== Pseudomonas aeruginosa Uncharacterized protein (PA14_25140) ==

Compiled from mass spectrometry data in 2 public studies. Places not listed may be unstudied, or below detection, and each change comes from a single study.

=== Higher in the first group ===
- transition to carbon starvation (immediately after switch) vs 48 h nitrogen starvation [Pseudomonas aeruginosa UCBPP-PA14 cells in MOPS minimal medium]: 3.9× (n=4)
- nutrient-replete growth vs 48 h nitrogen starvation [Pseudomonas aeruginosa UCBPP-PA14 cells in MOPS minimal medium]: 45× (n=4)

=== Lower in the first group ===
- 6 h vs 1 h of growth [Pseudomonas aeruginosa PA14 liquid cultures]: 1.9× (n=4)
- 10 h vs 1 h of growth [Pseudomonas aeruginosa PA14 liquid cultures]: 1.9× (n=4)